KEA2 (K(+) efflux antiporter 2, chloroplastic), Arabidopsis thaliana

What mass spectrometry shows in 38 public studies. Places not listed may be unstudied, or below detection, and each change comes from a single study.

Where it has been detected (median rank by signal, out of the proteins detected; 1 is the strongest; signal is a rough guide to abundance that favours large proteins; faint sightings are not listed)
* mature pollen — rank 710 of 3700 (1 study)
* leaf epidermis — rank 1300 of 3700 (1 study)
* cultured cells — rank 1700 of 5100 (2 studies, 1000 to 2300)
* seedling (Arabidopsis thaliana with Actinacidiphila cocklensis) — rank 1400 of 2400 (1 study)
* leaf epidermis (Arabidopsis thaliana with Fusarium graminearum) — rank 1700 of 3600 (1 study)
* leaf — rank 1600 of 3200 (3 studies, 1300 to 2400)
* seedling (Arabidopsis thaliana with Actinacidiphila bryophytorum) — rank 1400 of 2400 (1 study)
* root — rank 2300 of 5700 (6 studies, 1300 to 2700)
* seedling — rank 2000 of 4500 (14 studies, middle half 1400 to 2600)
* rosette — rank 2100 of 4600 (2 studies, 2000 to 2300)
* shoot — rank 2300 of 5200 (4 studies, 1900 to 2900)
* whole plant — rank 2500 of 4600 (5 studies, 1600 to 3900)
* cell suspension culture — rank 2700 of 4800 (1 study)
* seed — rank 4600 of 7800 (1 study)

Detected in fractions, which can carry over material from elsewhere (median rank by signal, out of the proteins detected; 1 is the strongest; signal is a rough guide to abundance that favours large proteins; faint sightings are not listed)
* leaf, membranes — rank 400 of 1500 (1 study)
* root, plasma membrane — rank 720 of 4800 (1 study)

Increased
* Arabidopsis thaliana cell suspension cultures; light-grown vs dark-grown: 1.6-fold (n=4)
* Arabidopsis thaliana plants; carbon starvation vs control with carbon, in atg8 nine-gene mutant: 1.7-fold (n=4)

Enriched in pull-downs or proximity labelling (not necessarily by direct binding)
* streptavidin pull-downs from 10-day-old Arabidopsis thaliana seedlings; ACINUSΔRSB-TurboID vs TurboID-YFP control: quantified only in ACINUS ΔRSB-TurboID (n=3)